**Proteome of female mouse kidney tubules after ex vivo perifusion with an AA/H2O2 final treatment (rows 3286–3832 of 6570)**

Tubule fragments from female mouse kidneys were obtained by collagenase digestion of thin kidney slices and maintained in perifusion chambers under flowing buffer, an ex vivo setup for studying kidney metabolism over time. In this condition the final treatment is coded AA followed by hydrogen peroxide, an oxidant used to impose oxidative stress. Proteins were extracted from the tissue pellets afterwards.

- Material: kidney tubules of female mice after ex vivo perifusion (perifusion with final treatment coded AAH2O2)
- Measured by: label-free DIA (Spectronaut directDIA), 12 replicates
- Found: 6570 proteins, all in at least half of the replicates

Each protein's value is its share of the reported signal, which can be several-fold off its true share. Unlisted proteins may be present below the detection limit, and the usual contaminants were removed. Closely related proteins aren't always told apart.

| rank | gene | abundance (ppm) | seen in |
| --- | --- | --- | --- |
| 3286 | Mras | 16 | 11/12 |
| 3287 | Dpagt1 | 16 | 10/12 |
| 3288 | Mov10 | 16 | 12/12 |
| 3289 | Scyl1 | 16 | 11/12 |
| 3290 | Tapt1 | 16 | 12/12 |
| 3291 | Prpf31 | 16 | 12/12 |
| 3292 | Ppcdc | 16 | 12/12 |
| 3293 | Tcea1 | 16 | 12/12 |
| 3294 | Yy1 | 16 | 12/12 |
| 3295 | Obp1a | 16 | 7/12 |
| 3296 | Camsap3 | 16 | 12/12 |
| 3297 | Trir | 16 | 11/12 |
| 3298 | Pdzd11 | 16 | 12/12 |
| 3299 | Ado | 16 | 12/12 |
| 3300 | Smim12 | 16 | 11/12 |
| 3301 | Gsk3b | 16 | 12/12 |
| 3302 | Rpa1 | 16 | 12/12 |
| 3303 | Agrn | 16 | 12/12 |
| 3304 | Tk2 | 16 | 11/12 |
| 3305 | Tmem63b | 16 | 11/12 |
| 3306 | Fga | 15 | 12/12 |
| 3307 | Gltp | 15 | 12/12 |
| 3308 | Trappc8 | 15 | 12/12 |
| 3309 | Egfr | 15 | 12/12 |
| 3310 | Chordc1 | 15 | 12/12 |
| 3311 | Ogfod3 | 15 | 12/12 |
| 3312 | C2cd2 | 15 | 12/12 |
| 3313 | Nudt6 | 15 | 12/12 |
| 3314 | Copz2 | 15 | 12/12 |
| 3315 | Atg5 | 15 | 11/12 |
| 3316 | Ppic | 15 | 11/12 |
| 3317 | Bag2 | 15 | 12/12 |
| 3318 | Dcaf8 | 15 | 12/12 |
| 3319 | Syne2 | 15 | 12/12 |
| 3320 | Ppp1r2 | 15 | 12/12 |
| 3321 | Unc119b | 15 | 11/12 |
| 3322 | Arhgap5 | 15 | 12/12 |
| 3323 | Slc39a7 | 15 | 12/12 |
| 3324 | Exoc8 | 15 | 12/12 |
| 3325 | Ndufaf6 | 15 | 12/12 |
| 3326 | Pbdc1 | 15 | 12/12 |
| 3327 | Limch1 | 15 | 12/12 |
| 3328 | Nt5dc1 | 15 | 12/12 |
| 3329 | Vti1a | 15 | 12/12 |
| 3330 | Phactr2 | 15 | 12/12 |
| 3331 | Gyg1 | 15 | 11/12 |
| 3332 | Vps13a | 15 | 12/12 |
| 3333 | Trmt112 | 15 | 12/12 |
| 3334 | Slmap | 15 | 12/12 |
| 3335 | Nudt12 | 15 | 12/12 |
| 3336 | Stx12 | 15 | 12/12 |
| 3337 | Mtx3 | 15 | 11/12 |
| 3338 | Aftph | 15 | 12/12 |
| 3339 | Rhog | 15 | 12/12 |
| 3340 | Trip12 | 15 | 12/12 |
| 3341 | Mrs2 | 15 | 10/12 |
| 3342 | Pitpnc1 | 15 | 12/12 |
| 3343 | Cdk5 | 15 | 12/12 |
| 3344 | Zc3h15 | 15 | 12/12 |
| 3345 | Ube2z | 15 | 12/12 |
| 3346 | Siae | 15 | 12/12 |
| 3347 | Ociad2 | 15 | 9/12 |
| 3348 | Nelfb | 15 | 12/12 |
| 3349 | Gtpbp1 | 15 | 12/12 |
| 3350 | Ckb | 15 | 12/12 |
| 3351 | Slc9a2 | 15 | 12/12 |
| 3352 | Rbbp7 | 15 | 12/12 |
| 3353 | Slc35a3 | 15 | 11/12 |
| 3354 | Pdcd4 | 15 | 12/12 |
| 3355 | Lcmt1 | 15 | 11/12 |
| 3356 | Lgals3bp | 15 | 12/12 |
| 3357 | Get4 | 15 | 11/12 |
| 3358 | Dapk1 | 15 | 12/12 |
| 3359 | Usp2 | 15 | 12/12 |
| 3360 | Exosc8 | 15 | 12/12 |
| 3361 | Dnajb4 | 15 | 12/12 |
| 3362 | Lmtk2 | 15 | 12/12 |
| 3363 | Prkab1 | 15 | 11/12 |
| 3364 | Arhgef18 | 15 | 12/12 |
| 3365 | Wdr13 | 15 | 12/12 |
| 3366 | Bsdc1 | 15 | 12/12 |
| 3367 | 2310061I04Rik | 15 | 12/12 |
| 3368 | Rab32 | 15 | 12/12 |
| 3369 | Adap2 | 15 | 12/12 |
| 3370 | Ckap4 | 15 | 12/12 |
| 3371 | Ktn1 | 15 | 12/12 |
| 3372 | Cetn2 | 15 | 12/12 |
| 3373 | Mvd | 15 | 11/12 |
| 3374 | St14 | 15 | 12/12 |
| 3375 | Psme4 | 15 | 12/12 |
| 3376 | Rbsn | 15 | 12/12 |
| 3377 | Tmem144 | 15 | 11/12 |
| 3378 | Pdlim7 | 15 | 12/12 |
| 3379 | Mia3 | 15 | 12/12 |
| 3380 | Lage3 | 15 | 12/12 |
| 3381 | Pcdh1 | 15 | 12/12 |
| 3382 | Nedd4l | 15 | 12/12 |
| 3383 | Mgll | 15 | 12/12 |
| 3384 | Prkaa1 | 15 | 12/12 |
| 3385 | Ugt1a6 | 15 | 11/12 |
| 3386 | Man2b2 | 15 | 11/12 |
| 3387 | Ube2e3 | 15 | 12/12 |
| 3388 | Mterf2 | 15 | 11/12 |
| 3389 | Cd151 | 15 | 12/12 |
| 3390 | Dtd1 | 15 | 12/12 |
| 3391 | Zc3h14 | 15 | 12/12 |
| 3392 | Palm | 15 | 12/12 |
| 3393 | Ik | 15 | 12/12 |
| 3394 | Plekhf2 | 15 | 12/12 |
| 3395 | Ggact | 15 | 8/12 |
| 3396 | Enah | 15 | 12/12 |
| 3397 | Pard3 | 15 | 12/12 |
| 3398 | Prelp | 15 | 12/12 |
| 3399 | Adi1 | 15 | 12/12 |
| 3400 | Rbm10 | 15 | 12/12 |
| 3401 | Ralgapb | 15 | 12/12 |
| 3402 | Rabl6 | 15 | 12/12 |
| 3403 | Naglu | 15 | 11/12 |
| 3404 | Hax1 | 15 | 12/12 |
| 3405 | Rab3gap1 | 15 | 12/12 |
| 3406 | Nop58 | 15 | 12/12 |
| 3407 | Gfus | 15 | 12/12 |
| 3408 | Apip | 15 | 12/12 |
| 3409 | Nectin3 | 15 | 11/12 |
| 3410 | Mtco1 | 15 | 10/12 |
| 3411 | H2-Q8 | 15 | 12/12 |
| 3412 | Ddx42 | 15 | 12/12 |
| 3413 | Selenoh | 15 | 12/12 |
| 3414 | Tm9sf4 | 15 | 12/12 |
| 3415 | Nol9 | 15 | 12/12 |
| 3416 | Vps35l | 15 | 12/12 |
| 3417 | Vps33b | 15 | 12/12 |
| 3418 | Dpy30 | 15 | 9/12 |
| 3419 | Bnip3 | 15 | 12/12 |
| 3420 | Mios | 15 | 12/12 |
| 3421 | Nrap | 14 | 9/12 |
| 3422 | Pik3c3 | 14 | 12/12 |
| 3423 | COA4 | 14 | 12/12 |
| 3424 | Ttc1 | 14 | 11/12 |
| 3425 | Fn3k | 14 | 12/12 |
| 3426 | Cndp1 | 14 | 10/12 |
| 3427 | Fbxo22 | 14 | 11/12 |
| 3428 | Prp4k | 14 | 12/12 |
| 3429 | Emd | 14 | 12/12 |
| 3430 | Dnajb2 | 14 | 12/12 |
| 3431 | Mgat1 | 14 | 11/12 |
| 3432 | Acp2 | 14 | 12/12 |
| 3433 | Hnrnpdl | 14 | 11/12 |
| 3434 | Mon2 | 14 | 12/12 |
| 3435 | Pdpr | 14 | 12/12 |
| 3436 | Riox2 | 14 | 12/12 |
| 3437 | Bloc1s3 | 14 | 12/12 |
| 3438 | Arhgef12 | 14 | 12/12 |
| 3439 | Golga7 | 14 | 12/12 |
| 3440 | Zfhx4 | 14 | 8/12 |
| 3441 | Rbm26 | 14 | 12/12 |
| 3442 | Plcb1 | 14 | 12/12 |
| 3443 | Rab12 | 14 | 11/12 |
| 3444 | Tbc1d24 | 14 | 12/12 |
| 3445 | Arfip1 | 14 | 12/12 |
| 3446 | Gde1 | 14 | 11/12 |
| 3447 | Brox | 14 | 12/12 |
| 3448 | Tnfaip2 | 14 | 10/12 |
| 3449 | Kank3 | 14 | 11/12 |
| 3450 | Rwdd1 | 14 | 11/12 |
| 3451 | Bloc1s4 | 14 | 12/12 |
| 3452 | Lzic | 14 | 12/12 |
| 3453 | Akap8 | 14 | 12/12 |
| 3454 | Cdc73 | 14 | 12/12 |
| 3455 | Tbc1d17 | 14 | 11/12 |
| 3456 | Arhgap27 | 14 | 12/12 |
| 3457 | Qrich1 | 14 | 12/12 |
| 3458 | Polr2a | 14 | 12/12 |
| 3459 | Tppp | 14 | 11/12 |
| 3460 | Niban2 | 14 | 12/12 |
| 3461 | Slain2 | 14 | 12/12 |
| 3462 | Dhx8 | 14 | 12/12 |
| 3463 | Fmr1 | 14 | 12/12 |
| 3464 | Ptpn1 | 14 | 12/12 |
| 3465 | Pgap1 | 14 | 12/12 |
| 3466 | Fermt1 | 14 | 12/12 |
| 3467 | Klc2 | 14 | 12/12 |
| 3468 | Sipa1l1 | 14 | 12/12 |
| 3469 | Abcd1 | 14 | 11/12 |
| 3470 | Ipo9 | 14 | 11/12 |
| 3471 | Reg3g | 14 | 12/12 |
| 3472 | Exoc6 | 14 | 12/12 |
| 3473 | Lrrfip2 | 14 | 12/12 |
| 3474 | Cyp20a1 | 14 | 12/12 |
| 3475 | Nelfa | 14 | 12/12 |
| 3476 | Ppp6r1 | 14 | 12/12 |
| 3477 | Dnaja4 | 14 | 12/12 |
| 3478 | Slc9a1 | 14 | 12/12 |
| 3479 | Ctr9 | 14 | 11/12 |
| 3480 | Dnajb12 | 14 | 12/12 |
| 3481 | Gmppa | 14 | 12/12 |
| 3482 | Rbm42 | 14 | 11/12 |
| 3483 | Crkl | 14 | 12/12 |
| 3484 | Gbf1 | 14 | 12/12 |
| 3485 | Trpv4 | 14 | 12/12 |
| 3486 | Dennd4c | 14 | 12/12 |
| 3487 | Nop16 | 14 | 11/12 |
| 3488 | Cdk11b | 14 | 11/12 |
| 3489 | Wdr20 | 14 | 12/12 |
| 3490 | Dsp | 14 | 12/12 |
| 3491 | Ppp4r2 | 14 | 12/12 |
| 3492 | Birc6 | 14 | 12/12 |
| 3493 | Xdh | 14 | 12/12 |
| 3494 | Mul1 | 14 | 11/12 |
| 3495 | Tns3 | 14 | 12/12 |
| 3496 | C4b | 14 | 12/12 |
| 3497 | Ddx23 | 14 | 12/12 |
| 3498 | Rbpms | 14 | 12/12 |
| 3499 | Ctsl | 14 | 12/12 |
| 3500 | Vtn | 14 | 11/12 |
| 3501 | Nup160 | 14 | 12/12 |
| 3502 | Nucb2 | 14 | 12/12 |
| 3503 | Crtap | 14 | 11/12 |
| 3504 | Washc2 | 14 | 12/12 |
| 3505 | Rfc4 | 14 | 9/12 |
| 3506 | Uqcc1 | 14 | 12/12 |
| 3507 | Akt1 | 14 | 12/12 |
| 3508 | Rad21 | 14 | 12/12 |
| 3509 | Pum2 | 14 | 12/12 |
| 3510 | Eipr1 | 14 | 12/12 |
| 3511 | Trnt1 | 13 | 12/12 |
| 3512 | Naa35 | 13 | 12/12 |
| 3513 | Wfs1 | 13 | 12/12 |
| 3514 | Dock8 | 13 | 12/12 |
| 3515 | Abcb6 | 13 | 12/12 |
| 3516 | Farp2 | 13 | 12/12 |
| 3517 | Casp8 | 13 | 12/12 |
| 3518 | Ints11 | 13 | 9/12 |
| 3519 | Rbm27 | 13 | 12/12 |
| 3520 | Plpp1 | 13 | 11/12 |
| 3521 | Yipf1 | 13 | 11/12 |
| 3522 | Cacybp | 13 | 12/12 |
| 3523 | Pggt1b | 13 | 11/12 |
| 3524 | Lyn | 13 | 12/12 |
| 3525 | Ube2j1 | 13 | 11/12 |
| 3526 | Rbm17 | 13 | 12/12 |
| 3527 | Dram2 | 13 | 11/12 |
| 3528 | Ubxn6 | 13 | 12/12 |
| 3529 | Miga2 | 13 | 12/12 |
| 3530 | Tmem143 | 13 | 12/12 |
| 3531 | Tm9sf1 | 13 | 11/12 |
| 3532 | Hectd1 | 13 | 12/12 |
| 3533 | Mms19 | 13 | 12/12 |
| 3534 | Pin4 | 13 | 12/12 |
| 3535 | Drap1 | 13 | 12/12 |
| 3536 | Bin1 | 13 | 12/12 |
| 3537 | Ces2e | 13 | 12/12 |
| 3538 | Smpdl3a | 13 | 12/12 |
| 3539 | Mrpl35 | 13 | 11/12 |
| 3540 | Man2c1 | 13 | 12/12 |
| 3541 | Commd9 | 13 | 12/12 |
| 3542 | Ssrp1 | 13 | 12/12 |
| 3543 | Q8WUR0 | 13 | 11/12 |
| 3544 | Flii | 13 | 12/12 |
| 3545 | Cav2 | 13 | 11/12 |
| 3546 | Tmed3 | 13 | 9/12 |
| 3547 | Pip4p2 | 13 | 12/12 |
| 3548 | Supt6h | 13 | 12/12 |
| 3549 | Micu2 | 13 | 12/12 |
| 3550 | Lemd3 | 13 | 12/12 |
| 3551 | Rpap1 | 13 | 12/12 |
| 3552 | Pex16 | 13 | 12/12 |
| 3553 | Igsf5 | 13 | 12/12 |
| 3554 | Tmub1 | 13 | 12/12 |
| 3555 | Serpina1b | 13 | 11/12 |
| 3556 | Rnmt | 13 | 12/12 |
| 3557 | Tfb1m | 13 | 12/12 |
| 3558 | Lama4 | 13 | 12/12 |
| 3559 | Taf6 | 13 | 12/12 |
| 3560 | Pex26 | 13 | 12/12 |
| 3561 | Pdzrn3 | 13 | 10/12 |
| 3562 | Srprb | 13 | 12/12 |
| 3563 | Iqsec1 | 13 | 12/12 |
| 3564 | Tmem223 | 13 | 12/12 |
| 3565 | Uba6 | 13 | 12/12 |
| 3566 | Atp7a | 13 | 12/12 |
| 3567 | Wasl | 13 | 12/12 |
| 3568 | Ctps2 | 13 | 12/12 |
| 3569 | Nhs | 13 | 12/12 |
| 3570 | Slc2a5 | 13 | 11/12 |
| 3571 | Prpf6 | 13 | 12/12 |
| 3572 | Rtf1 | 13 | 12/12 |
| 3573 | Ndufaf5 | 13 | 12/12 |
| 3574 | Syne3 | 13 | 12/12 |
| 3575 | Pcm1 | 13 | 12/12 |
| 3576 | Cog5 | 13 | 12/12 |
| 3577 | Micu1 | 13 | 11/12 |
| 3578 | P33monox | 13 | 12/12 |
| 3579 | Q8C3W1 | 13 | 11/12 |
| 3580 | Cdkn2aip | 13 | 12/12 |
| 3581 | Ripk1 | 13 | 12/12 |
| 3582 | Smad2 | 13 | 11/12 |
| 3583 | Dpy19l4 | 13 | 11/12 |
| 3584 | Ubac2 | 13 | 12/12 |
| 3585 | Ece1 | 13 | 12/12 |
| 3586 | Evi5 | 13 | 12/12 |
| 3587 | Hspbp1 | 13 | 11/12 |
| 3588 | Ca1 | 13 | 12/12 |
| 3589 | Pdf | 13 | 11/12 |
| 3590 | Cdk9 | 13 | 12/12 |
| 3591 | Vps13c | 13 | 12/12 |
| 3592 | Bgn | 13 | 12/12 |
| 3593 | Dut | 13 | 12/12 |
| 3594 | Sart3 | 13 | 12/12 |
| 3595 | Fads2 | 13 | 12/12 |
| 3596 | Fgfr1op2 | 13 | 6/12 |
| 3597 | Lipt1 | 13 | 12/12 |
| 3598 | Rap1gap | 13 | 12/12 |
| 3599 | Yif1b | 13 | 12/12 |
| 3600 | Q9CWB7 | 13 | 11/12 |
| 3601 | Spg21 | 13 | 11/12 |
| 3602 | Arl6ip1 | 13 | 12/12 |
| 3603 | Ptbp2 | 13 | 12/12 |
| 3604 | Zhx2 | 13 | 12/12 |
| 3605 | Rab3gap2 | 13 | 12/12 |
| 3606 | Dock7 | 13 | 12/12 |
| 3607 | Rpusd3 | 13 | 11/12 |
| 3608 | Bcl7c | 13 | 12/12 |
| 3609 | Cdc16 | 13 | 12/12 |
| 3610 | Stxbp1 | 13 | 12/12 |
| 3611 | Capza1 | 13 | 12/12 |
| 3612 | Svip | 13 | 12/12 |
| 3613 | Polr2e | 13 | 12/12 |
| 3614 | Xrcc6 | 13 | 12/12 |
| 3615 | Cyp2a5 | 13 | 11/12 |
| 3616 | Plekha5 | 13 | 12/12 |
| 3617 | Mboat7 | 13 | 10/12 |
| 3618 | Ufd1 | 13 | 12/12 |
| 3619 | Isyna1 | 13 | 12/12 |
| 3620 | Agt | 13 | 12/12 |
| 3621 | Mtm1 | 13 | 12/12 |
| 3622 | Ptp4a1 | 13 | 12/12 |
| 3623 | Sel1l | 13 | 12/12 |
| 3624 | Q80WR5 | 13 | 12/12 |
| 3625 | Uros | 13 | 12/12 |
| 3626 | Znf638 | 12 | 12/12 |
| 3627 | Ubxn7 | 12 | 12/12 |
| 3628 | Dctn5 | 12 | 11/12 |
| 3629 | Pfdn4 | 12 | 12/12 |
| 3630 | Pgpep1 | 12 | 11/12 |
| 3631 | Acot7 | 12 | 12/12 |
| 3632 | Smarca4 | 12 | 12/12 |
| 3633 | Nat8f5 | 12 | 10/12 |
| 3634 | Zc3h18 | 12 | 12/12 |
| 3635 | Unk | 12 | 9/12 |
| 3636 | Commd4 | 12 | 11/12 |
| 3637 | Arrdc1 | 12 | 12/12 |
| 3638 | Pla2g6 | 12 | 12/12 |
| 3639 | Snrpc | 12 | 12/12 |
| 3640 | Vps11 | 12 | 12/12 |
| 3641 | Exosc6 | 12 | 12/12 |
| 3642 | Pin1 | 12 | 11/12 |
| 3643 | Phax | 12 | 12/12 |
| 3644 | Sms | 12 | 12/12 |
| 3645 | Fnta | 12 | 11/12 |
| 3646 | Ubxn8 | 12 | 12/12 |
| 3647 | Oga | 12 | 11/12 |
| 3648 | Idnk | 12 | 12/12 |
| 3649 | Rab25 | 12 | 12/12 |
| 3650 | Eml4 | 12 | 12/12 |
| 3651 | Thoc5 | 12 | 12/12 |
| 3652 | Habp4 | 12 | 12/12 |
| 3653 | Necap1 | 12 | 12/12 |
| 3654 | Nat10 | 12 | 12/12 |
| 3655 | Igf2bp2 | 12 | 12/12 |
| 3656 | Tnfaip8 | 12 | 12/12 |
| 3657 | Ptprd | 12 | 12/12 |
| 3658 | Mpp7 | 12 | 12/12 |
| 3659 | Gramd1b | 12 | 12/12 |
| 3660 | Igf1r | 12 | 12/12 |
| 3661 | Utrn | 12 | 12/12 |
| 3662 | Luc7l3 | 12 | 12/12 |
| 3663 | Tyw1 | 12 | 12/12 |
| 3664 | Rbm12 | 12 | 12/12 |
| 3665 | Aldh1b1 | 12 | 11/12 |
| 3666 | Metap1d | 12 | 12/12 |
| 3667 | Pds5b | 12 | 12/12 |
| 3668 | Ptprg | 12 | 12/12 |
| 3669 | Ube2g2 | 12 | 10/12 |
| 3670 | Aldh1a1 | 12 | 12/12 |
| 3671 | Tmem87a | 12 | 11/12 |
| 3672 | Cog4 | 12 | 12/12 |
| 3673 | Sec24d | 12 | 12/12 |
| 3674 | Emc9 | 12 | 11/12 |
| 3675 | Dcun1d1 | 12 | 9/12 |
| 3676 | Stat1 | 12 | 12/12 |
| 3677 | Dhcr24 | 12 | 11/12 |
| 3678 | Naa25 | 12 | 12/12 |
| 3679 | Thoc2l | 12 | 7/12 |
| 3680 | Sacs | 12 | 10/12 |
| 3681 | Gnpat | 12 | 12/12 |
| 3682 | Zmat2 | 12 | 12/12 |
| 3683 | Wdr77 | 12 | 12/12 |
| 3684 | Atg3 | 12 | 8/12 |
| 3685 | B3gat3 | 12 | 11/12 |
| 3686 | Supt16h | 12 | 12/12 |
| 3687 | Bcap29 | 12 | 12/12 |
| 3688 | Trappc1 | 12 | 12/12 |
| 3689 | Tubb6 | 12 | 12/12 |
| 3690 | Nup205 | 12 | 12/12 |
| 3691 | Bax | 12 | 12/12 |
| 3692 | C1galt1c1 | 12 | 11/12 |
| 3693 | Prorp | 12 | 12/12 |
| 3694 | Bst2 | 12 | 10/12 |
| 3695 | Slc6a13 | 12 | 12/12 |
| 3696 | Limd1 | 12 | 12/12 |
| 3697 | Fam98a | 12 | 12/12 |
| 3698 | Rcn2 | 12 | 12/12 |
| 3699 | Erlec1 | 12 | 12/12 |
| 3700 | Rabgap1l | 12 | 12/12 |
| 3701 | Memo1 | 12 | 12/12 |
| 3702 | Pex12 | 12 | 12/12 |
| 3703 | Hspa13 | 12 | 11/12 |
| 3704 | Xpo1 | 12 | 12/12 |
| 3705 | Bri3bp | 12 | 12/12 |
| 3706 | Dock9 | 12 | 12/12 |
| 3707 | Baz1b | 12 | 12/12 |
| 3708 | Map2 | 12 | 12/12 |
| 3709 | Fam20c | 12 | 11/12 |
| 3710 | Apob | 12 | 12/12 |
| 3711 | Arid1b | 12 | 12/12 |
| 3712 | Arhgef5 | 12 | 12/12 |
| 3713 | Polr3f | 12 | 10/12 |
| 3714 | Plpp2 | 12 | 12/12 |
| 3715 | Usp39 | 12 | 12/12 |
| 3716 | Gabpa | 12 | 12/12 |
| 3717 | Smdt1 | 12 | 10/12 |
| 3718 | Mtmr9 | 12 | 11/12 |
| 3719 | Ppip5k2 | 12 | 12/12 |
| 3720 | Tprg1l | 12 | 12/12 |
| 3721 | Nup210 | 12 | 12/12 |
| 3722 | Iigp1 | 12 | 12/12 |
| 3723 | Syap1 | 12 | 12/12 |
| 3724 | Spin1 | 12 | 12/12 |
| 3725 | Tent4b | 12 | 12/12 |
| 3726 | Mrm2 | 12 | 12/12 |
| 3727 | Ppp1r1b | 12 | 12/12 |
| 3728 | Cul4b | 12 | 12/12 |
| 3729 | Washc1 | 12 | 12/12 |
| 3730 | Pth1r | 12 | 12/12 |
| 3731 | Arhgap22 | 12 | 12/12 |
| 3732 | Chm | 12 | 12/12 |
| 3733 | Cpd | 12 | 12/12 |
| 3734 | Mff | 12 | 12/12 |
| 3735 | Tprn | 12 | 12/12 |
| 3736 | Yrdc | 12 | 11/12 |
| 3737 | Prom2 | 12 | 12/12 |
| 3738 | Cggbp1 | 12 | 11/12 |
| 3739 | Tmsb15b2 | 12 | 12/12 |
| 3740 | Seh1l | 12 | 11/12 |
| 3741 | Chchd2 | 12 | 11/12 |
| 3742 | Ncbp1 | 12 | 12/12 |
| 3743 | Pdp2 | 12 | 12/12 |
| 3744 | Tbc1d23 | 12 | 11/12 |
| 3745 | Tcea3 | 12 | 12/12 |
| 3746 | Nxf1 | 12 | 12/12 |
| 3747 | Cbr2 | 11 | 12/12 |
| 3748 | Sf3a3 | 11 | 11/12 |
| 3749 | Slc26a6 | 11 | 10/12 |
| 3750 | Ubtf | 11 | 12/12 |
| 3751 | Cldn10 | 11 | 12/12 |
| 3752 | Stmn1 | 11 | 12/12 |
| 3753 | Wdr18 | 11 | 12/12 |
| 3754 | Atxn2l | 11 | 12/12 |
| 3755 | Irgq | 11 | 12/12 |
| 3756 | Plcd1 | 11 | 12/12 |
| 3757 | Slk | 11 | 12/12 |
| 3758 | Galnt14 | 11 | 12/12 |
| 3759 | Zpr1 | 11 | 12/12 |
| 3760 | Top3b | 11 | 12/12 |
| 3761 | Serpinf2 | 11 | 12/12 |
| 3762 | Fntb | 11 | 11/12 |
| 3763 | Tubg1 | 11 | 11/12 |
| 3764 | Reps1 | 11 | 12/12 |
| 3765 | Wdr11 | 11 | 12/12 |
| 3766 | Eif2b3 | 11 | 12/12 |
| 3767 | Nup133 | 11 | 12/12 |
| 3768 | Phactr4 | 11 | 12/12 |
| 3769 | Ccdc141 | 11 | 12/12 |
| 3770 | Ilkap | 11 | 12/12 |
| 3771 | Luc7l2 | 11 | 12/12 |
| 3772 | Kpna6 | 11 | 12/12 |
| 3773 | Gca | 11 | 11/12 |
| 3774 | Aamp | 11 | 12/12 |
| 3775 | Ecpas | 11 | 12/12 |
| 3776 | Gnaz | 11 | 12/12 |
| 3777 | Naa10 | 11 | 12/12 |
| 3778 | Stx5 | 11 | 12/12 |
| 3779 | Rrp9 | 11 | 12/12 |
| 3780 | Cog3 | 11 | 12/12 |
| 3781 | Rimoc1 | 11 | 12/12 |
| 3782 | Gdi1 | 11 | 12/12 |
| 3783 | Lmcd1 | 11 | 12/12 |
| 3784 | Mad1l1 | 11 | 11/12 |
| 3785 | Ublcp1 | 11 | 11/12 |
| 3786 | Mrpl50 | 11 | 12/12 |
| 3787 | St8sia1 | 11 | 11/12 |
| 3788 | Kcnj15 | 11 | 11/12 |
| 3789 | Elp3 | 11 | 12/12 |
| 3790 | Ubxn4 | 11 | 12/12 |
| 3791 | Nup58 | 11 | 11/12 |
| 3792 | Pkn1 | 11 | 12/12 |
| 3793 | Smap1 | 11 | 12/12 |
| 3794 | Exosc5 | 11 | 9/12 |
| 3795 | Aars2 | 11 | 11/12 |
| 3796 | Ldb1 | 11 | 11/12 |
| 3797 | Smcr8 | 11 | 12/12 |
| 3798 | Afg2a | 11 | 12/12 |
| 3799 | Cbx1 | 11 | 12/12 |
| 3800 | Lama3 | 11 | 12/12 |
| 3801 | Ythdc1 | 11 | 11/12 |
| 3802 | Sumf2 | 11 | 12/12 |
| 3803 | Smarce1 | 11 | 12/12 |
| 3804 | Usp4 | 11 | 12/12 |
| 3805 | Stard3nl | 11 | 9/12 |
| 3806 | Ca3 | 11 | 11/12 |
| 3807 | Gtf2a1 | 11 | 12/12 |
| 3808 | Derl2 | 11 | 11/12 |
| 3809 | Tbl2 | 11 | 12/12 |
| 3810 | Ube2v2 | 11 | 11/12 |
| 3811 | Sh2d4a | 11 | 12/12 |
| 3812 | Edem3 | 11 | 12/12 |
| 3813 | Pde1a | 11 | 12/12 |
| 3814 | Znf706 | 11 | 11/12 |
| 3815 | Wwp2 | 11 | 11/12 |
| 3816 | Sra1 | 11 | 12/12 |
| 3817 | Tnrc6b | 11 | 12/12 |
| 3818 | Babam2 | 11 | 11/12 |
| 3819 | Lrrc57 | 11 | 11/12 |
| 3820 | Mapk9 | 11 | 12/12 |
| 3821 | Cirbp | 11 | 12/12 |
| 3822 | Tstd3 | 11 | 11/12 |
| 3823 | Uckl1 | 11 | 11/12 |
| 3824 | Paf1 | 11 | 12/12 |
| 3825 | Smarcb1 | 11 | 11/12 |
| 3826 | Wdr12 | 11 | 12/12 |
| 3827 | Maged1 | 11 | 12/12 |
| 3828 | Zdhhc17 | 11 | 11/12 |
| 3829 | Becn1 | 11 | 12/12 |
| 3830 | Ppp2r5d | 11 | 12/12 |
| 3831 | Srr | 11 | 12/12 |
| 3832 | Sec24b | 11 | 12/12 |